NIT3, Nitrilase 3, Arabidopsis thaliana [P46010]

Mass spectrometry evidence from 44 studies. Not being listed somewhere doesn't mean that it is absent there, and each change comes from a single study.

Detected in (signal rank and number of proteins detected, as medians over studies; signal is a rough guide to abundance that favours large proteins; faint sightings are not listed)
root | rank 420 of 4800 (7 studies, 140 to 1000)
cell suspension culture | rank 580 of 4800 (1 study)
seed | rank 760 of 7800 (1 study)
seedling (Arabidopsis thaliana with Actinacidiphila cocklensis) | rank 490 of 2400 (1 study)
seedling (Arabidopsis thaliana with Actinacidiphila bryophytorum) | rank 530 of 2400 (1 study)
shoot | rank 830 of 5200 (4 studies, 510 to 1200)
leaf | rank 500 of 1700 (10 studies, middle half 360 to 640)
whole plant | rank 820 of 4500 (4 studies, 280 to 1200)
leaf epidermis | rank 860 of 3700 (1 study)
seedling | rank 950 of 3800 (15 studies, middle half 600 to 1500)
dry seed | rank 840 of 2800 (1 study)
leaf trichomes | rank 610 of 940 (1 study)
leaf epidermis (Arabidopsis thaliana with Fusarium graminearum) | rank 1400 of 3600 (1 study)

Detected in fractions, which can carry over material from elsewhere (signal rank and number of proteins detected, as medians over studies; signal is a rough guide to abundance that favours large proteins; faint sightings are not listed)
leaf, ammonium sulfate fraction | rank 230 of 1300 (1 study)
hypocotyl, cytosol | rank 480 of 2900 (1 study)
cell suspension culture, soluble fraction | rank 890 of 6000 (1 study)

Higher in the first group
10 mM KNO3 vs 1 mM KNO3, in Col-0 wild type — roots of 11-day-old Arabidopsis thaliana seedlings — 1.6-fold (n=4)
48 h vs 26 h after imbibition — seeds of Arabidopsis thaliana Col-0 — 9.1-fold (n=3)
24 h white light vs 0 h (etiolated) — whole seedlings of Arabidopsis thaliana Col-0 grown 3 days in the dark — 1.6-fold (n=3)
48 h white light vs 0 h (etiolated) — whole seedlings of Arabidopsis thaliana Col-0 grown 3 days in the dark — 1.6-fold (n=3)
bpg2 mutant with heterozygous uS10c deletion vs wild type — 3-day-old Arabidopsis thaliana seedlings — 2-fold (n=3)
150 mM NaCl for 2 days vs untreated, in Col-0 — seedlings of Arabidopsis thaliana Col-0 — 3.4-fold (n=3)
lincomycin vs untreated, in Col-0 — 6-day-old Arabidopsis thaliana Col-0 seedlings — 1.6-fold (n=3)
var1-1 mutant vs wild type, under cold stress at 12 °C — whole Arabidopsis thaliana plants — 2.3-fold (n=3)
light-grown vs dark-grown — Arabidopsis thaliana cell suspension cultures — 2.8-fold (n=4)
carbon starvation vs control with carbon — Arabidopsis thaliana Col-0 plants — 2-fold (n=4)
nitrogen starvation vs control with nitrogen — Arabidopsis thaliana Col-0 plants — 1.9-fold (n=4)
carbon starvation vs control with carbon, in atg5 knockout — Arabidopsis thaliana plants — 1.9-fold (n=4)
nitrogen starvation vs control with nitrogen, in atg5 knockout — Arabidopsis thaliana plants — 2.3-fold (n=4); this study has 4 more such comparisons

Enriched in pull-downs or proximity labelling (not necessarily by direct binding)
TurboID-YFP-LTI6b pull-down vs untagged rhm1-1 background — streptavidin pull-downs from biotin-treated rhm1-1 mutant seedlings expressing TurboID-YFP-LTI6b vs streptavidin pull-downs from biotin-treated rhm1-1 mutant seedlings without TurboID construct — quantified only in LTI6b in rhm1-1 (n=3)